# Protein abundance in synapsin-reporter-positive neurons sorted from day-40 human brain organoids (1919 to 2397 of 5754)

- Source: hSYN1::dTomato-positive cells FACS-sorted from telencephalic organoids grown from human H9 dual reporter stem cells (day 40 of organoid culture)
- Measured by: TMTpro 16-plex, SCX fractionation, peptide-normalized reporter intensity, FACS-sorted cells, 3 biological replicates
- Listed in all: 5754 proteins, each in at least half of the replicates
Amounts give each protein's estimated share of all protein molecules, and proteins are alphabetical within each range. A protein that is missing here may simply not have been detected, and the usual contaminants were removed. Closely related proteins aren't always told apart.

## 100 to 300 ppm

| gene | protein name |
| --- | --- |
| ABCF1 | ATP-binding cassette sub-family F member 1 |
| ABHD12 | Lysophosphatidylserine lipase ABHD12 |
| ABHD16A | Phosphatidylserine lipase ABHD16A |
| ABHD6 | Monoacylglycerol lipase ABHD6 |
| ACAD9 | Complex I assembly factor ACAD9, mitochondrial |
| ACBD6 | Acyl-CoA-binding domain-containing protein 6 |
| ACOT9 | Acyl-coenzyme A thioesterase 9, mitochondrial |
| ACOX1 | Peroxisomal acyl-coenzyme A oxidase 1 |
| ACSS2 | Acetyl-coenzyme A synthetase, cytoplasmic |
| AIF1L | Allograft inflammatory factor 1-like |
| AKAP12 | A-kinase anchor protein 12 |
| AKT1 | RAC-alpha serine/threonine-protein kinase |
| AMER2 | APC membrane recruitment protein 2 |
| AMPD2 | AMP deaminase 2 |
| AMPH | Amphiphysin |
| ANKFY1 | Rabankyrin-5 |
| ANXA7 | Annexin A7 |
| AP1B1 | AP-1 complex subunit beta-1 |
| AP3D1 | AP-3 complex subunit delta-1 |
| AQR | RNA helicase aquarius |
| ARHGAP1 | Rho GTPase-activating protein 1 |
| ARHGEF2 | Rho guanine nucleotide exchange factor 2 |
| ARHGEF7 | Rho guanine nucleotide exchange factor 7 |
| ARL2BP | ADP-ribosylation factor-like protein 2-binding protein |
| ARL6IP6 | ADP-ribosylation factor-like protein 6-interacting protein 6 |
| ASMTL | Probable bifunctional dTTP/UTP pyrophosphatase/methyltransferase protein |
| ATG3 | Ubiquitin-like-conjugating enzyme ATG3 |
| ATP6AP1 | V-type proton ATPase subunit S1 |
| ATP6AP2 | Renin receptor |
| ATP6V1D | V-type proton ATPase subunit D |
| BCKDHA | 2-oxoisovalerate dehydrogenase subunit alpha, mitochondrial |
| BCL2L1 | Bcl-2-like protein 1 |
| BCL2L13 | Bcl-2-like protein 13 |
| BIN1 | Myc box-dependent-interacting protein 1 |
| BPGM | Bisphosphoglycerate mutase |
| C11orf54 | Ester hydrolase C11orf54 |
| CALB1 | Calbindin |
| CASK | Peripheral plasma membrane protein CASK |
| CCDC97 | Coiled-coil domain-containing protein 97 |
| CDC34 | Ubiquitin-conjugating enzyme E2 R1 |
| CDK5RAP3 | CDK5 regulatory subunit-associated protein 3 |
| CERS1 | Ceramide synthase 1 |
| CLASP1 | CLIP-associating protein 1 |
| CLGN | Calmegin |
| CLU | Clusterin |
| CNOT1 | CCR4-NOT transcription complex subunit 1 |
| COMMD6 | COMM domain-containing protein 6 |
| COX20 | Cytochrome c oxidase assembly protein COX20, mitochondrial |
| CPSF1 | Cleavage and polyadenylation specificity factor subunit 1 |
| CPSF3 | Cleavage and polyadenylation specificity factor subunit 3 |
| CPSF4 | Cleavage and polyadenylation specificity factor subunit 4 |
| CRIPT | Cysteine-rich PDZ-binding protein |
| CRNKL1 | Crooked neck-like protein 1 |
| CSTF1 | Cleavage stimulation factor subunit 1 |
| CTR9 | RNA polymerase-associated protein CTR9 homolog |
| DAP3 | Small ribosomal subunit protein mS29 |
| DCPS | m7GpppX diphosphatase |
| DCTPP1 | dCTP pyrophosphatase 1 |
| DCXR | L-xylulose reductase |
| DDX24 | ATP-dependent RNA helicase DDX24 |
| DDX39A | ATP-dependent RNA helicase DDX39A |
| DHX38 | Pre-mRNA-splicing factor ATP-dependent RNA helicase PRP16 |
| DLGAP4 | Disks large-associated protein 4 |
| DNAJC17 | DnaJ homolog subfamily C member 17 |
| DNAJC7 | DnaJ homolog subfamily C member 7 |
| DNPEP | Aspartyl aminopeptidase |
| DPF2 | Zinc finger protein ubi-d4 |
| DPP3 | Dipeptidyl peptidase 3 |
| EDC3 | Enhancer of mRNA-decapping protein 3 |
| EDC4 | Enhancer of mRNA-decapping protein 4 |
| EHD1 | EH domain-containing protein 1 |
| EIF2A | Eukaryotic translation initiation factor 2A |
| EIF2AK2 | Interferon-induced, double-stranded RNA-activated protein kinase |
| EIF4E2 | Eukaryotic translation initiation factor 4E type 2 |
| EIPR1 | EARP and GARP complex-interacting protein 1 |
| EML1 | Echinoderm microtubule-associated protein-like 1 |
| EPB41 | Protein 4.1 |
| EPB41L1 | Band 4.1-like protein 1 |
| EPN1 | Epsin-1 |
| EPS15L1 | Epidermal growth factor receptor substrate 15-like 1 |
| ERC1 | ELKS/Rab6-interacting/CAST family member 1 |
| ERG28 | Ergosterol biosynthetic protein 28 homolog |
| ERLEC1 | Endoplasmic reticulum lectin 1 |
| ETFRF1 | Electron transfer flavoprotein regulatory factor 1 |
| EXOSC1 | Exosome complex component CSL4 |
| EXOSC4 | Exosome complex component RRP41 |
| EXOSC6 | Exosome complex component MTR3 |
| EXOSC7 | Exosome complex component RRP42 |
| FAM118B | Protein FAM118B |
| FAM136A | Protein FAM136A |
| FAM76B | Protein FAM76B |
| FLOT1 | Flotillin-1 |
| FLOT2 | Flotillin-2 |
| FSD1L | FSD1-like protein |
| GABRA3 | Gamma-aminobutyric acid receptor subunit alpha-3 |
| GBA1 | Lysosomal acid glucosylceramidase |
| GCDH | Glutaryl-CoA dehydrogenase, mitochondrial |
| GET4 | Golgi to ER traffic protein 4 homolog |
| GFAP | Glial fibrillary acidic protein |
| GFM1 | Elongation factor G, mitochondrial |
| GHITM | Growth hormone-inducible transmembrane protein |
| GIGYF2 | GRB10-interacting GYF protein 2 |
| GLDC | Glycine dehydrogenase (decarboxylating), mitochondrial |
| GNG4 | Guanine nucleotide-binding protein G(I)/G(S)/G(O) subunit gamma-4 |
| GOLM1 | Golgi membrane protein 1 |
| GOLPH3 | Golgi phosphoprotein 3 |
| GPD2 | Glycerol-3-phosphate dehydrogenase, mitochondrial |
| GSPT1 | Eukaryotic peptide chain release factor GTP-binding subunit ERF3A |
| GTF2A2 | Transcription initiation factor IIA subunit 2 |
| GTF2B | Transcription initiation factor IIB |
| GTF3C4 | General transcription factor 3C polypeptide 4 |
| HACD2 | Very-long-chain (3R)-3-hydroxyacyl-CoA dehydratase 2 |
| HDHD2 | Haloacid dehalogenase-like hydrolase domain-containing protein 2 |
| HEXIM1 | Protein HEXIM1 |
| HK2 | Hexokinase-2 |
| ISOC2 | Isochorismatase domain-containing protein 2 |
| KAT8 | Histone acetyltransferase KAT8 |
| KCTD12 | BTB/POZ domain-containing protein KCTD12 |
| KIAA0513 | Uncharacterized protein KIAA0513 |
| KIAA1143 | Uncharacterized protein KIAA1143 |
| KIF21B | Kinesin-like protein KIF21B |
| KIFBP | KIF-binding protein |
| KPNA2 | Importin subunit alpha-1 |
| KPNA6 | Importin subunit alpha-7 |
| LAP3 | Cytosol aminopeptidase |
| LIMD2 | LIM domain-containing protein 2 |
| LIN7C | Protein lin-7 homolog C |
| LMNA | Prelamin-A/C |
| MACROD1 | ADP-ribose glycohydrolase MACROD1 |
| MAD1L1 | Mitotic spindle assembly checkpoint protein MAD1 |
| MAOA | Amine oxidase [flavin-containing] A |
| MAP1A | Microtubule-associated protein 1A |
| MAP1S | Microtubule-associated protein 1S |
| MAP2K6 | Dual specificity mitogen-activated protein kinase kinase 6 |
| MAX | Protein max |
| MCCC2 | Methylcrotonoyl-CoA carboxylase beta chain, mitochondrial |
| MCM3 | DNA replication licensing factor MCM3 |
| MED10 | Mediator of RNA polymerase II transcription subunit 10 |
| MEPCE | 7SK snRNA methylphosphate capping enzyme |
| METAP1 | Methionine aminopeptidase 1 |
| MPI | Mannose-6-phosphate isomerase |
| MRE11 | Double-strand break repair protein MRE11 |
| MRPL40 | Large ribosomal subunit protein mL40 |
| MRPL44 | Large ribosomal subunit protein mL44 |
| MRPL57 | Large ribosomal subunit protein mL63 |
| MRPS15 | Small ribosomal subunit protein uS15m |
| MRPS22 | Small ribosomal subunit protein mS22 |
| MRPS25 | Small ribosomal subunit protein mS25 |
| MRPS27 | Small ribosomal subunit protein mS27 |
| MYO18A | Unconventional myosin-XVIIIa |
| NADK2 | NAD kinase 2, mitochondrial |
| NARS2 | Asparaginyl-tRNA synthetase |
| NAXD | ATP-dependent (S)-NAD(P)H-hydrate dehydratase |
| NCALD | Neurocalcin-delta |
| NDUFA9 | NADH dehydrogenase [ubiquinone] 1 alpha subcomplex subunit 9, mitochondrial |
| NDUFAF4 | NADH dehydrogenase [ubiquinone] 1 alpha subcomplex assembly factor 4 |
| NELFB | Negative elongation factor B |
| NES | Nestin |
| NFIB | Nuclear factor 1 B-type |
| NHEJ1 | Non-homologous end-joining factor 1 |
| NIP7 | 60S ribosome subunit biogenesis protein NIP7 homolog |
| NIT1 | Deaminated glutathione amidase |
| NME4 | Nucleoside diphosphate kinase, mitochondrial |
| NOC2L | Nucleolar complex protein 2 homolog |
| NSD2 | Histone-lysine N-methyltransferase NSD2 |
| NT5C2 | Cytosolic purine 5'-nucleotidase |
| NUDT11 | Diphosphoinositol polyphosphate phosphohydrolase 3-beta |
| NUFIP2 | FMR1-interacting protein NUFIP2 |
| NUP107 | Nuclear pore complex protein Nup107 |
| NUP133 | Nuclear pore complex protein Nup133 |
| NUP205 | Nuclear pore complex protein Nup205 |
| NUP35 | Nucleoporin NUP35 |
| NUP98 | Nuclear pore complex protein Nup98-Nup96 |
| NXN | Nucleoredoxin |
| OCIAD1 | OCIA domain-containing protein 1 |
| PACS1 | Phosphofurin acidic cluster sorting protein 1 |
| PAF1 | RNA polymerase II-associated factor 1 homolog |
| PAPOLA | Poly(A) polymerase alpha |
| PAX6 | Paired box protein Pax-6 |
| PCBD2 | Pterin-4-alpha-carbinolamine dehydratase 2 |
| PCCA | Propionyl-CoA carboxylase alpha chain, mitochondrial |
| PCYT2 | Ethanolamine-phosphate cytidylyltransferase |
| PDE12 | 2',5'-phosphodiesterase 12 |
| PDHX | Pyruvate dehydrogenase protein X component, mitochondrial |
| PELP1 | Proline-, glutamic acid- and leucine-rich protein 1 |
| PEX14 | Peroxisomal membrane protein PEX14 |
| PFAS | Phosphoribosylformylglycinamidine synthase |
| PGM3 | Phosphoacetylglucosamine mutase |
| PHC2 | Polyhomeotic-like protein 2 |
| PHF2 | Lysine-specific demethylase PHF2 |
| PIGT | GPI-anchor transamidase component PIGT |
| PIP4K2A | Phosphatidylinositol 5-phosphate 4-kinase type-2 alpha |
| PITRM1 | Presequence protease, mitochondrial |
| PMPCB | Mitochondrial-processing peptidase subunit beta |
| POFUT1 | GDP-fucose protein O-fucosyltransferase 1 |
| POLE3 | DNA polymerase epsilon subunit 3 |
| POLR2H | DNA-directed RNA polymerases I, II, and III subunit RPABC3 |
| PPID | Peptidyl-prolyl cis-trans isomerase D |
| PPIL2 | RING-type E3 ubiquitin-protein ligase PPIL2 |
| PPP1R14B | Protein phosphatase 1 regulatory subunit 14B |
| PPP1R21 | Protein phosphatase 1 regulatory subunit 21 |
| PPP1R9B | Neurabin-2 |
| PRCP | Lysosomal Pro-X carboxypeptidase |
| PREB | Guanine nucleotide-exchange factor SEC12 |
| PRKRIP1 | PRKR-interacting protein 1 |
| PSMG3 | Proteasome assembly chaperone 3 |
| PTGES2 | Prostaglandin E synthase 2 |
| PTTG1IP | Pituitary tumor-transforming gene 1 protein-interacting protein |
| PYCR1 | Pyrroline-5-carboxylate reductase 1, mitochondrial |
| RALA | Ras-related protein Ral-A |
| RBBP9 | Serine hydrolase RBBP9 |
| RBM28 | RNA-binding protein 28 |
| RBM34 | RNA-binding protein 34 |
| RCHY1 | RING finger and CHY zinc finger domain-containing protein 1 |
| RCOR2 | REST corepressor 2 |
| RELA | Transcription factor p65 |
| RNF113A | E3 ubiquitin-protein ligase RNF113A |
| RNF214 | RING finger protein 214 |
| RNH1 | Ribonuclease inhibitor |
| RSBN1 | Lysine-specific demethylase 9 |
| RTF2 | Replication termination factor 2 |
| RTN3 | Reticulon-3 |
| SAT2 | Thialysine N-epsilon-acetyltransferase |
| SCAF8 | SR-related and CTD-associated factor 8 |
| SCAMP2 | Secretory carrier-associated membrane protein 2 |
| SCAMP3 | Secretory carrier-associated membrane protein 3 |
| SEC23IP | SEC23-interacting protein |
| SESTD1 | SEC14 domain and spectrin repeat-containing protein 1 |
| SH3GLB2 | Endophilin-B2 |
| SIRT2 | NAD-dependent protein deacetylase sirtuin-2 |
| SLC2A1 | Solute carrier family 2, facilitated glucose transporter member 1 |
| SMAP1 | Stromal membrane-associated protein 1 |
| SMAP2 | Stromal membrane-associated protein 2 |
| SMARCD3 | SWI/SNF-related matrix-associated actin-dependent regulator of chromatin subfamily D member 3 |
| SMIM12 | Small integral membrane protein 12 |
| SNX15 | Sorting nexin-15 |
| SPAG9 | C-Jun-amino-terminal kinase-interacting protein 4 |
| SRC | Proto-oncogene tyrosine-protein kinase Src |
| SRGAP2 | SLIT-ROBO Rho GTPase-activating protein 2 |
| SRPRB | Signal recognition particle receptor subunit beta |
| SRRM2 | Serine/arginine repetitive matrix protein 2 |
| SRSF12 | Serine/arginine-rich splicing factor 12 |
| SS18 | Protein SSXT |
| SSR3 | Translocon-associated protein subunit gamma |
| SSU72 | RNA polymerase II subunit A C-terminal domain phosphatase SSU72 |
| STMN3 | Stathmin-3 |
| STT3B | Dolichyl-diphosphooligosaccharide--protein glycosyltransferase subunit STT3B |
| STX18 | Syntaxin-18 |
| STX8 | Syntaxin-8 |
| SURF6 | Surfeit locus protein 6 |
| SYNGR1 | Synaptogyrin-1 |
| SZRD1 | SUZ RNA-binding domain-containing |
| TBL1XR1 | F-box-like/WD repeat-containing protein TBL1XR1 |
| TBP | TATA-box-binding protein |
| TFCP2 | Alpha-globin transcription factor CP2 |
| TFRC | Transferrin receptor protein 1 |
| THOC5 | THO complex subunit 5 |
| THOC7 | THO complex subunit 7 |
| TM9SF2 | Transmembrane 9 superfamily member 2 |
| TMA16 | Translation machinery-associated protein 16 |
| TMEM192 | Transmembrane protein 192 |
| TMEM201 | Transmembrane protein 201 |
| TMEM65 | Transmembrane protein 65 |
| TMEM68 | DGAT1/2-independent enzyme synthesizing storage lipids |
| TP53I3 | Quinone oxidoreductase PIG3 |
| TRAPPC2B | Trafficking protein particle complex subunit 2B |
| TRIM24 | Transcription intermediary factor 1-alpha |
| TRIM33 | E3 ubiquitin-protein ligase TRIM33 |
| TRNAU1AP | tRNA selenocysteine 1-associated protein 1 |
| TRNT1 | CCA tRNA nucleotidyltransferase 1, mitochondrial |
| TSPO | Translocator protein |
| TSSC4 | U5 small nuclear ribonucleoprotein TSSC4 |
| TST | Thiosulfate sulfurtransferase |
| TSTD1 | Thiosulfate:glutathione sulfurtransferase |
| TTC33 | Tetratricopeptide repeat protein 33 |
| TXLNG | Gamma-taxilin |
| UBE2G1 | Ubiquitin-conjugating enzyme E2 G1 |
| UBE2Z | Ubiquitin-conjugating enzyme E2 Z |
| UBXN4 | UBX domain-containing protein 4 |
| UQCC2 | Ubiquinol-cytochrome c reductase complex assembly factor 2 |
| UQCC6 | Ubiquinol-cytochrome c reductase complex assembly factor 6 |
| VAMP4 | Vesicle-associated membrane protein 4 |
| VCL | Vinculin |
| VEZF1 | Vascular endothelial zinc finger 1 |
| VPS18 | Vacuolar protein sorting-associated protein 18 homolog |
| VPS25 | Vacuolar protein-sorting-associated protein 25 |
| VPS28 | Vacuolar protein sorting-associated protein 28 homolog |
| WDFY1 | WD repeat and FYVE domain-containing protein 1 |
| WDR44 | WD repeat-containing protein 44 |
| XAB2 | Pre-mRNA-splicing factor SYF1 |
| XPO5 | Exportin-5 |
| YJU2 | Splicing factor YJU2 |
| ZC3HC1 | Zinc finger C3HC-type protein 1 |
| ZMPSTE24 | CAAX prenyl protease 1 homolog |
| ZMYM2 | Zinc finger MYM-type protein 2 |
| ZMYND8 | MYND-type zinc finger-containing chromatin reader ZMYND8 |
| ZNF462 | Zinc finger protein 462 |
| ZNF512B | Zinc finger protein 512B |
| ZNF579 | Zinc finger protein 579 |
| ZNF787 | Zinc finger protein 787 |
| ZYX | Zyxin |

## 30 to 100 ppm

| gene | name |
| --- | --- |
| AARSD1 | Alanyl-tRNA editing protein Aarsd1 |
| ABI2 | Abl interactor 2 |
| ACTR1B | Beta-centractin |
| APPL1 | DCC-interacting protein 13-alpha |
| ARFGAP3 | ADP-ribosylation factor GTPase-activating protein 3 |
| ARG2 | Arginase-2, mitochondrial |
| ARID1B | AT-rich interactive domain-containing protein 1B |
| ATG12 | Ubiquitin-like protein ATG12 |
| ATP1A1 | Sodium/potassium-transporting ATPase subunit alpha-1 |
| BAG5 | BAG family molecular chaperone regulator 5 |
| BCL11A | BCL11 transcription factor A |
| BCL11B | B-cell lymphoma/leukemia 11B |
| BPNT2 | Golgi-resident adenosine 3',5'-bisphosphate 3'-phosphatase |
| BRD4 | Bromodomain-containing protein 4 |
| BROX | BRO1 domain-containing protein BROX |
| C5orf24 | UPF0461 protein C5orf24 |
| CA2 | Carbonic anhydrase 2 |
| CALD1 | Caldesmon |
| CBFB | Core-binding factor subunit beta |
| CBS | Cystathionine beta-synthase-like protein |
| CCDC88A | Girdin |
| CCS | Copper chaperone for superoxide dismutase |
| CD63 | CD63 antigen |
| CDC42EP4 | Cdc42 effector protein 4 |
| CDK9 | Cyclin-dependent kinase 9 |
| CLN5 | Bis(monoacylglycero)phosphate synthase CLN5 |
| CLPTM1L | Lipid scramblase CLPTM1L |
| COPG1 | Coatomer subunit gamma-1 |
| COX16 | Cytochrome c oxidase assembly protein COX16 homolog, mitochondrial |
| CPE | Carboxypeptidase E |
| CPSF2 | Cleavage and polyadenylation specificity factor subunit 2 |
| CRACD | Capping protein-inhibiting regulator of actin dynamics |
| CTIF | CBP80/20-dependent translation initiation factor |
| CUL5 | Cullin-5 |
| DAD1 | Dolichyl-diphosphooligosaccharide--protein glycosyltransferase subunit DAD1 |
| DCLK2 | Serine/threonine-protein kinase DCLK2 |
| DCUN1D5 | DCN1-like protein 5 |
| DHCR24 | Delta(24)-sterol reductase |
| DNMT1 | DNA (cytosine-5)-methyltransferase 1 |
| DPM1 | Dolichol-phosphate mannosyltransferase subunit 1 |
| EED | Polycomb protein EED |
| EIF2B4 | Translation initiation factor eIF2B subunit delta |
| EPHX1 | Epoxide hydrolase 1 |
| ERLIN1 | Erlin-1 |
| EXOSC2 | Exosome complex component RRP4 |
| FAM3C | Protein FAM3C |
| FXN | Frataxin, mitochondrial |
| GALNT2 | Polypeptide N-acetylgalactosaminyltransferase 2 |
| GATD1 | Glutamine amidotransferase-like class 1 domain-containing protein 1 |
| GFPT1 | Glutamine--fructose-6-phosphate aminotransferase [isomerizing] 1 |
| GGA1 | ADP-ribosylation factor-binding protein GGA1 |
| GNAI3 | Guanine nucleotide-binding protein G(i) subunit alpha-3 |
| GNL3 | Guanine nucleotide-binding protein-like 3 |
| GPSM1 | G-protein-signaling modulator 1 |
| GTF2E2 | Transcription initiation factor IIE subunit beta |
| GTPBP4 | GTP-binding protein 4 |
| HBS1L | HBS1-like protein |
| HEXA | Beta-hexosaminidase subunit alpha |
| HM13 | Signal peptide peptidase |
| HSPA4L | Heat shock 70 kDa protein 4L |
| IFIT5 | Interferon-induced protein with tetratricopeptide repeats 5 |
| IGBP1 | Immunoglobulin-binding protein 1 |
| IGF2R | Cation-independent mannose-6-phosphate receptor |
| IRF2BP1 | Interferon regulatory factor 2-binding protein 1 |
| ISLR2 | Immunoglobulin superfamily containing leucine-rich repeat protein 2 |
| KGD4 | Alpha-ketoglutarate dehydrogenase component 4 |
| KIF21A | Kinesin-like protein KIF21A |
| LEMD3 | Inner nuclear membrane protein Man1 |
| LRRC20 | Leucine-rich repeat-containing protein 20 |
| LYPLAL1 | Lysophospholipase-like protein 1 |
| MAP6 | Microtubule-associated protein 6 |
| MCM4 | DNA replication licensing factor MCM4 |
| MED20 | Mediator of RNA polymerase II transcription subunit 20 |
| MED29 | Mediator of RNA polymerase II transcription subunit 29 |
| MMTAG2 | Multiple myeloma tumor-associated protein 2 |
| MOGS | Mannosyl-oligosaccharide glucosidase |
| MRPL13 | Large ribosomal subunit protein uL13m |
| MRPL19 | Large ribosomal subunit protein bL19m |
| MRPL28 | Large ribosomal subunit protein bL28m |
| MRPL33 | Large ribosomal subunit protein bL33m |
| MRPL35 | Large ribosomal subunit protein bL35m |
| MRPL43 | Large ribosomal subunit protein mL43 |
| MRPL49 | Large ribosomal subunit protein mL49 |
| MRPL55 | Large ribosomal subunit protein mL55 |
| MRPS24 | Small ribosomal subunit protein uS3m |
| NAT14 | Probable N-acetyltransferase 14 |
| NDUFB11 | NADH dehydrogenase [ubiquinone] 1 beta subcomplex subunit 11, mitochondrial |
| NEFL | Neurofilament light polypeptide |
| NEIL2 | Endonuclease 8-like 2 |
| NOL4 | Nucleolar protein 4 |
| NOL4L | Nucleolar protein 4-like |
| NOL9 | Polynucleotide 5'-hydroxyl-kinase NOL9 |
| NOP2 | 28S rRNA (cytosine(4447)-C(5))-methyltransferase |
| NRDC | Nardilysin |
| NUDT16 | U8 snoRNA-decapping enzyme |
| NUP43 | Nucleoporin Nup43 |
| OGFR | Opioid growth factor receptor |
| PACSIN2 | Protein kinase C and casein kinase substrate in neurons protein 2 |
| PAIP1 | Polyadenylate-binding protein-interacting protein 1 |
| PDK1 | [Pyruvate dehydrogenase (acetyl-transferring)] kinase isozyme 1, mitochondrial |
| PDPK1 | 3-phosphoinositide-dependent protein kinase 1 |
| PEF1 | Peflin |
| PELO | Protein pelota homolog |
| PES1 | Pescadillo homolog |
| PEX19 | Peroxisomal biogenesis factor 19 |
| PFKP | ATP-dependent 6-phosphofructokinase, platelet type |
| PICALM | Phosphatidylinositol-binding clathrin assembly protein |
| PITPNC1 | Cytoplasmic phosphatidylinositol transfer protein 1 |
| PLGRKT | Plasminogen receptor (KT) |
| PLS3 | Plastin-3 |
| PML | Protein PML |
| PMPCA | Mitochondrial-processing peptidase subunit alpha |
| POFUT2 | GDP-fucose protein O-fucosyltransferase 2 |
| POLR2D | DNA-directed RNA polymerase II subunit RPB4 |
| PPP1CA | Serine/threonine-protein phosphatase PP1-alpha catalytic subunit |
| PPP2R5C | Serine/threonine-protein phosphatase 2A 56 kDa regulatory subunit gamma isoform |
| PPWD1 | Peptidylprolyl isomerase domain and WD repeat-containing protein 1 |
| PREPL | Prolyl endopeptidase-like |
| PRKAG1 | 5'-AMP-activated protein kinase subunit gamma-1 |
| PRRT2 | Proline-rich transmembrane protein 2 |
| PTRHD1 | Putative peptidyl-tRNA hydrolase PTRHD1 |
| PWP1 | Periodic tryptophan protein 1 homolog |
| PYCR3 | Pyrroline-5-carboxylate reductase 3 |
| RAB12 | Ras-related protein Rab-12 |
| RANBP2 | E3 SUMO-protein ligase RanBP2 |
| RANBP6 | Ran-binding protein 6 |
| RBM6 | RNA-binding protein 6 |
| RBPJ | Recombining binding protein suppressor of hairless |
| RCC1 | Regulator of chromosome condensation |
| RHOT1 | Mitochondrial Rho GTPase 1 |
| RNASEH2A | Ribonuclease H2 subunit A |
| ROCK2 | Rho-associated protein kinase 2 |
| RPL7L1 | Ribosomal protein uL30-like |
| RRBP1 | Ribosome-binding protein 1 |
| RSRC1 | Serine/Arginine-related protein 53 |
| SAP30BP | SAP30-binding protein |
| SDF2 | Stromal cell-derived factor 2 |
| SDHC | Succinate dehydrogenase cytochrome b560 subunit, mitochondrial |
| SDR39U1 | Epimerase family protein SDR39U1 |
| SEC11C | Signal peptidase complex catalytic subunit SEC11C |
| SEC63 | Translocation protein SEC63 homolog |
| SLC16A1 | Monocarboxylate transporter 1 |
| SLC25A13 | Electrogenic aspartate/glutamate antiporter SLC25A13, mitochondrial |
| SMARCA1 | SWI/SNF-related matrix-associated actin-dependent regulator of chromatin subfamily A member 1 |
| SMN1 | Survival motor neuron protein |
| SOX5 | Transcription factor SOX-5 |
| SRPK2 | SRSF protein kinase 2 |
| STAM | Signal transducing adapter molecule 1 |
| STT3A | Dolichyl-diphosphooligosaccharide--protein glycosyltransferase subunit STT3A |
| SYN3 | Synapsin-3 |
| TBC1D13 | TBC1 domain family member 13 |
| TBCC | Tubulin-specific chaperone C |
| TBCD | Tubulin-specific chaperone D |
| TIMM8A | Mitochondrial import inner membrane translocase subunit Tim8 A |
| TM9SF4 | Transmembrane 9 superfamily member 4 |
| TMCO1 | Calcium load-activated calcium channel |
| TMEM205 | Transmembrane protein 205 |
| TMLHE | Trimethyllysine dioxygenase, mitochondrial |
| TMOD3 | Tropomodulin-3 |
| TMX3 | Protein disulfide-isomerase TMX3 |
| TNPO2 | Transportin-2 |
| TPM1 | Tropomyosin alpha-1 chain |
| TPMT | Thiopurine S-methyltransferase |
| TRIAP1 | TP53-regulated inhibitor of apoptosis 1 |
| UBE2O | (E3-independent) E2 ubiquitin-conjugating enzyme |
| UBQLN2 | Ubiquilin-2 |
| UBQLN4 | Ubiquilin-4 |
| UNC119B | Protein unc-119 homolog B |
| USP47 | Ubiquitin carboxyl-terminal hydrolase 47 |
| VAC14 | Protein VAC14 homolog |
| VPS11 | Vacuolar protein sorting-associated protein 11 homolog |
| VPS33B | Vacuolar protein sorting-associated protein 33B |
| VPS53 | Vacuolar protein sorting-associated protein 53 homolog |
| YTHDF3 | YTH domain-containing family protein 3 |
| ZFAND6 | AN1-type zinc finger protein 6 |
| ZFP91 | E3 ubiquitin-protein ligase ZFP91 |
| ZFPL1 | Zinc finger protein-like 1 |
| ZNF24 | Zinc finger protein 24 |